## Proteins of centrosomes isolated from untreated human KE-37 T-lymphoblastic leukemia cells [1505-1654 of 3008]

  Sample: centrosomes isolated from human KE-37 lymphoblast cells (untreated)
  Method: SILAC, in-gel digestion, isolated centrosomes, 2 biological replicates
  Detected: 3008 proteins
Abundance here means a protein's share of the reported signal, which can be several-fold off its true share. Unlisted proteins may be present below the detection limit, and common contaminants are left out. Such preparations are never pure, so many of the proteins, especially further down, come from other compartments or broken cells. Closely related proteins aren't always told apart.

| rank | gene name | name | amount (ppm) | known location |
| --- | --- | --- | --- | --- |
| 1505 | NOL11 | Nucleolar protein 11 | 21 | nucleus and nucleolus |
| 1506 | AKR7A2 | Aflatoxin B1 aldehyde reductase member 2 | 21 | mitochondrion and Golgi |
| 1507 | PCNP | PEST proteolytic signal-containing nuclear protein | 21 | nucleus |
| 1508 | BET1 | BET1 homolog | 21 | endoplasmic reticulum and Golgi |
| 1509 | ROCK1 | Rho-associated protein kinase 1 | 21 | cytoplasm and cytoskeleton |
| 1510 | COG6 | Conserved oligomeric Golgi complex subunit 6 | 21 | Golgi |
| 1511 | EIF3G | Eukaryotic translation initiation factor 3 subunit G | 21 | cytoplasm and nucleus |
| 1512 | PBDC1 | Protein PBDC1 | 21 |  |
| 1513 | PIK3C2B | Phosphatidylinositol 4-phosphate 3-kinase C2 domain-containing subunit beta | 21 | microsome and cell membrane |
| 1514 | FMR1 | Fragile X messenger ribonucleoprotein 1 | 21 | cytoplasm and cytoplasmic ribonucleoprotein granule |
| 1515 | ZW10 | Centromere/kinetochore protein zw10 homolog | 21 | cytoplasm and endoplasmic reticulum |
| 1516 | OSBPL8 | Oxysterol-binding protein-related protein 8 | 21 | endoplasmic reticulum and nucleus |
| 1517 | WDR77 | Methylosome protein WDR77 | 21 | nucleus and cytoplasm |
| 1518 | DDX41 | Probable ATP-dependent RNA helicase DDX41 | 21 | nucleus and cytoplasm |
| 1519 | ERAP1 | Endoplasmic reticulum aminopeptidase 1 | 20 | endoplasmic reticulum |
| 1520 | CD3E | T-cell surface glycoprotein CD3 epsilon chain | 20 | cell membrane |
| 1521 | SRP9 | Signal recognition particle 9 kDa protein | 20 | cytoplasm |
| 1522 | NUTF2 | Nuclear transport factor 2 | 20 | cytoplasm and cytosol |
| 1523 | CPSF3 | Cleavage and polyadenylation specificity factor subunit 3 | 20 | nucleus |
| 1524 | PKN1 | Serine/threonine-protein kinase N1 | 20 | cytoplasm and nucleus |
| 1525 | UBE2N/UBE2NL | Ubiquitin-conjugating enzyme E2 N | 20 | nucleus and cytoplasm |
| 1526 | ATP5MF | ATP synthase F(0) complex subunit f, mitochondrial | 20 | mitochondrion |
| 1527 | TTC9C | Tetratricopeptide repeat protein 9C | 20 |  |
| 1528 | TAX1BP3 | Tax1-binding protein 3 | 20 | cytoplasm and nucleus |
| 1529 | LGALS3BP | Galectin-3-binding protein | 20 | secreted and extracellular space |
| 1530 | LASP1 | LIM and SH3 domain protein 1 | 20 | cytoplasm and cell cortex |
| 1531 | ACACA | Acetyl-CoA carboxylase 1 | 20 | cytoplasm and cytosol |
| 1532 | PELP1 | Proline-, glutamic acid- and leucine-rich protein 1 | 20 | nucleus and nucleolus |
| 1533 | PREP | Prolyl endopeptidase | 20 | cytoplasm |
| 1534 | SRRT | Serrate RNA effector molecule homolog | 20 | nucleus and nucleoplasm |
| 1535 | YTHDF3/YTHDF1 | YTH domain-containing family protein 3 | 20 | cytoplasm and cytosol |
| 1536 | NDUFC2/NDUFC2-KCTD14 | NADH dehydrogenase [ubiquinone] 1 subunit C2 | 20 | mitochondrion |
| 1537 | RSRC2 | Arginine/serine-rich coiled-coil protein 2 | 20 |  |
| 1538 | EXOC2 | Exocyst complex component 2 | 20 | midbody and midbody ring |
| 1539 | RPS6KA1 | Ribosomal protein S6 kinase alpha-1 | 20 | nucleus and cytoplasm |
| 1540 | MAP2K6 | Dual specificity mitogen-activated protein kinase kinase 6 | 20 | nucleus and cytoplasm |
| 1541 | DDX3Y | ATP-dependent RNA helicase DDX3Y | 20 | cytoplasm and nucleus |
| 1542 | OCIAD2 | OCIA domain-containing protein 2 | 20 | endosome and mitochondrion |
| 1543 | HSD17B7 | 3-keto-steroid reductase/17-beta-hydroxysteroid dehydrogenase 7 | 20 | endoplasmic reticulum |
| 1544 | GPX7 | Glutathione peroxidase 7 | 19 | secreted |
| 1545 | PGLS | 6-phosphogluconolactonase | 19 | cytoplasm |
| 1546 | RABIF | Guanine nucleotide exchange factor MSS4 | 19 |  |
| 1547 | APBB1IP | Amyloid beta A4 precursor protein-binding family B member 1-interacting protein | 19 | cell membrane and cell projection |
| 1548 | TMEM43 | Transmembrane protein 43 | 19 | endoplasmic reticulum and nucleus |
| 1549 | ARFGEF1 | Brefeldin A-inhibited guanine nucleotide-exchange protein 1 | 19 | cytoplasm and perinuclear region |
| 1550 | SYK | Tyrosine-protein kinase SYK | 19 | cell membrane and cytoplasm |
| 1551 | DHX30 | ATP-dependent RNA helicase DHX30 | 19 | cytoplasm and mitochondrion |
| 1552 | MYBBP1A | Myb-binding protein 1A | 19 | cytoplasm and nucleus |
| 1553 | PNPT1 | Polyribonucleotide nucleotidyltransferase 1, mitochondrial | 19 | cytoplasm and mitochondrion |
| 1554 | ASMTL | Probable bifunctional dTTP/UTP pyrophosphatase/methyltransferase protein | 19 |  |
| 1555 | CD44 | CD44 antigen | 19 | cell membrane and cell projection |
| 1556 | USP24 | Ubiquitin carboxyl-terminal hydrolase 24 | 19 |  |
| 1557 | RPS4Y1 | Small ribosomal subunit protein eS4, Y isoform 1 | 19 |  |
| 1558 | RBBP7 | Histone-binding protein RBBP7 | 19 | nucleus |
| 1559 | PALS2 | Protein PALS2 | 19 | membrane |
| 1560 | ABCF3 | ATP-binding cassette sub-family F member 3 | 19 |  |
| 1561 | KRR1 | KRR1 small subunit processome component homolog | 19 | nucleus and nucleolus |
| 1562 | NAA15 | N-alpha-acetyltransferase 15, NatA auxiliary subunit | 19 | cytoplasm and nucleus |
| 1563 | NDC80 | Kinetochore protein NDC80 homolog | 19 | nucleus and chromosome |
| 1564 | RPRD1B | Regulation of nuclear pre-mRNA domain-containing protein 1B | 19 | nucleus |
| 1565 | RAB27A | Ras-related protein Rab-27A | 19 | membrane and melanosome |
| 1566 | XAB2 | Pre-mRNA-splicing factor SYF1 | 19 | nucleus |
| 1567 | AASDHPPT | L-aminoadipate-semialdehyde dehydrogenase-phosphopantetheinyl transferase | 19 | cytoplasm and cytosol |
| 1568 | SEC61B | Protein transport protein Sec61 subunit beta | 19 | endoplasmic reticulum |
| 1569 | LZTFL1 | Leucine zipper transcription factor-like protein 1 | 19 | cytoplasm |
| 1570 | USP9X | Ubiquitin carboxyl-terminal hydrolase 9X | 19 | cytoplasm and cytosol |
| 1571 | GRB2 | Growth factor receptor-bound protein 2 | 19 | nucleus and cytoplasm |
| 1572 | NAT10 | RNA cytidine acetyltransferase | 19 | nucleus and nucleolus |
| 1573 | RFC3 | Replication factor C subunit 3 | 19 | nucleus |
| 1574 | MRTO4 | mRNA turnover protein 4 homolog | 19 | nucleus and nucleolus |
| 1575 | TBC1D15 | TBC1 domain family member 15 | 18 | cytoplasm |
| 1576 | U2SURP | U2 snRNP-associated SURP motif-containing protein | 18 | nucleus |
| 1577 | SUGT1 | Protein SGT1 homolog | 18 | cytoplasm and nucleus |
| 1578 | AGPS | Alkyldihydroxyacetonephosphate synthase, peroxisomal | 18 | peroxisome |
| 1579 | ENTR1 | Endosome-associated-trafficking regulator 1 | 18 | cytoplasm and early endosome |
| 1580 | GNG5 | Guanine nucleotide-binding protein G(I)/G(S)/G(O) subunit gamma-5 | 18 | cell membrane |
| 1581 | NUP107 | Nuclear pore complex protein Nup107 | 18 | nucleus and nuclear pore complex |
| 1582 | HNRNPAB | Heterogeneous nuclear ribonucleoprotein A/B | 18 | nucleus and cytoplasm |
| 1583 | SH3BGRL3 | SH3 domain-binding glutamic acid-rich-like protein 3 | 18 | cytoplasm and cytosol |
| 1584 | KCTD10 | BTB/POZ domain-containing adapter for CUL3-mediated RhoA degradation protein 3 | 18 | nucleus |
| 1585 | STAU1 | Double-stranded RNA-binding protein Staufen homolog 1 | 18 | cytoplasm and rough endoplasmic reticulum |
| 1586 | UGDH | UDP-glucose 6-dehydrogenase | 18 |  |
| 1587 | PDXDC1 | Pyridoxal-dependent decarboxylase domain-containing protein 1 | 18 |  |
| 1588 | DCAKD | Dephospho-CoA kinase domain-containing protein | 18 |  |
| 1589 | PUM2 | Pumilio homolog 2 | 18 | cytoplasm and cytoplasmic granule |
| 1590 | MRPL43 | Large ribosomal subunit protein mL43 | 18 | mitochondrion |
| 1591 | ATP6V1G1 | V-type proton ATPase subunit G 1 | 18 | apical cell membrane |
| 1592 | XPO7 | Exportin-7 | 18 | cytoplasm and nucleus |
| 1593 | COPS2 | COP9 signalosome complex subunit 2 | 18 | cytoplasm and nucleus |
| 1594 | RBM15 | RNA-binding protein 15 | 18 | nucleus and nucleoplasm |
| 1595 | VPS16 | Vacuolar protein sorting-associated protein 16 homolog | 18 | late endosome membrane and lysosome |
| 1596 | APOL3 | Apolipoprotein L3 | 18 | cytoplasm |
| 1597 | EFHD2 | EF-hand domain-containing protein D2 | 18 | membrane raft |
| 1598 | METTL13 | eEF1A lysine and N-terminal methyltransferase | 18 | cytoplasm and nucleus |
| 1599 | PRPSAP2 | Phosphoribosyl pyrophosphate synthase-associated protein 2 | 18 |  |
| 1600 | PDIA6 | Protein disulfide-isomerase A6 | 18 | endoplasmic reticulum and cell membrane |
| 1601 | MAT2B | Methionine adenosyltransferase 2 subunit beta | 18 |  |
| 1602 | WDR5 | WD repeat-containing protein 5 | 18 | nucleus |
| 1603 | SPC24 | Kinetochore protein Spc24 | 18 | nucleus and chromosome |
| 1604 | GRIPAP1 | GRIP1-associated protein 1 | 18 | early endosome membrane and recycling endosome membrane |
| 1605 | NPHP4 | Nephrocystin-4 | 18 | cytoplasm and cytoskeleton |
| 1606 | ARHGEF7 | Rho guanine nucleotide exchange factor 7 | 18 | cell junction and focal adhesion |
| 1607 | SF1 | Splicing factor 1 | 18 | nucleus |
| 1608 | DDX56 | Probable ATP-dependent RNA helicase DDX56 | 18 | nucleus and nucleolus |
| 1609 | ZNF326 | DBIRD complex subunit ZNF326 | 18 | nucleus |
| 1610 | DDX18 | ATP-dependent RNA helicase DDX18 | 18 | nucleus and nucleolus |
| 1611 | ARMC6 | Armadillo repeat-containing protein 6 | 18 |  |
| 1612 | ACP1 | Low molecular weight phosphotyrosine protein phosphatase | 18 | cytoplasm |
| 1613 | RAVER1 | Ribonucleoprotein PTB-binding 1 | 18 | nucleus and cytoplasm |
| 1614 | GMDS | GDP-mannose 4,6 dehydratase | 18 |  |
| 1615 | ATP1B3 | Sodium/potassium-transporting ATPase subunit beta-3 | 17 | apical cell membrane and basolateral cell membrane |
| 1616 | PPP2R5A | Serine/threonine-protein phosphatase 2A 56 kDa regulatory subunit alpha isoform | 17 | cytoplasm and nucleus |
| 1617 | THOC6 | THO complex subunit 6 | 17 | nucleus |
| 1618 | DAD1 | Dolichyl-diphosphooligosaccharide--protein glycosyltransferase subunit DAD1 | 17 | endoplasmic reticulum |
| 1619 | NOB1 | RNA-binding protein NOB1 | 17 | nucleus |
| 1620 | GSK3B | Glycogen synthase kinase-3 beta | 17 | cytoplasm and nucleus |
| 1621 | COPS3 | COP9 signalosome complex subunit 3 | 17 | cytoplasm and nucleus |
| 1622 | H6PD | GDH/6PGL endoplasmic bifunctional protein | 17 | endoplasmic reticulum |
| 1623 | GEMIN5 | Gem-associated protein 5 | 17 | nucleus and nucleoplasm |
| 1624 | TTF2 | Transcription termination factor 2 | 17 | cytoplasm and nucleus |
| 1625 | ARL2 | ADP-ribosylation factor-like protein 2 | 17 | mitochondrion and cytoplasm |
| 1626 | NDUFAF4 | NADH dehydrogenase [ubiquinone] 1 alpha subcomplex assembly factor 4 | 17 | mitochondrion and membrane |
| 1627 | CSNK1D | Casein kinase I isoform delta | 17 | cytoplasm and nucleus |
| 1628 | CENPH | Centromere protein H | 17 | nucleus and chromosome |
| 1629 | PTPN7 | Tyrosine-protein phosphatase non-receptor type 7 | 17 | cytoplasm and cytoskeleton |
| 1630 | THY1 | Thy-1 membrane glycoprotein | 17 | cell membrane |
| 1631 | PICALM | Phosphatidylinositol-binding clathrin assembly protein | 17 | cell membrane and membrane |
| 1632 | PPP1R12C | Protein phosphatase 1 regulatory subunit 12C | 17 | cytoplasm and cytoskeleton |
| 1633 | RTCA | RNA 3'-terminal phosphate cyclase | 17 | nucleus and nucleoplasm |
| 1634 | HCFC1 | Host cell factor 1 | 17 | cytoplasm and nucleus |
| 1635 | TRA2A | Transformer-2 protein homolog alpha | 17 | nucleus |
| 1636 | EFCAB11 | EF-hand calcium-binding domain-containing protein 11 | 17 |  |
| 1637 | CRYBG1 | Beta/gamma crystallin domain-containing protein 1 | 17 |  |
| 1638 | DOCK11 | Dedicator of cytokinesis protein 11 | 17 |  |
| 1639 | VRK1 | Serine/threonine-protein kinase VRK1 | 17 | nucleus and cytoplasm |
| 1640 | MAGED2 | Melanoma-associated antigen D2 | 17 |  |
| 1641 | GAPVD1 | GTPase-activating protein and VPS9 domain-containing protein 1 | 17 | membrane and endosome |
| 1642 | GIGYF2 | GRB10-interacting GYF protein 2 | 17 |  |
| 1643 | HDHD5 | Haloacid dehalogenase-like hydrolase domain-containing 5 | 17 |  |
| 1644 | S100A9 | Protein S100-A9 | 17 | secreted and cytoplasm |
| 1645 | ATP5MK | ATP synthase F(0) complex subunit k, mitochondrial | 17 | mitochondrion |
| 1646 | PIN1 | Peptidyl-prolyl cis-trans isomerase NIMA-interacting 1 | 17 | nucleus and cytoplasm |
| 1647 | TSFM | Elongation factor Ts, mitochondrial | 17 | mitochondrion |
| 1648 | STX17 | Syntaxin-17 | 17 | endoplasmic reticulum and smooth endoplasmic reticulum membrane |
| 1649 | CCNB2 | G2/mitotic-specific cyclin-B2 | 17 |  |
| 1650 | HMMR | Hyaluronan mediated motility receptor | 17 | cell surface and cytoplasm |
| 1651 | STT3A | Dolichyl-diphosphooligosaccharide--protein glycosyltransferase subunit STT3A | 17 | endoplasmic reticulum |
| 1652 | FH | Fumarate hydratase, mitochondrial | 17 | mitochondrion and cytoplasm |
| 1653 | PSIP1 | PC4 and SFRS1-interacting protein | 16 | nucleus |
| 1654 | ARAF | Serine/threonine-protein kinase A-Raf | 16 |  |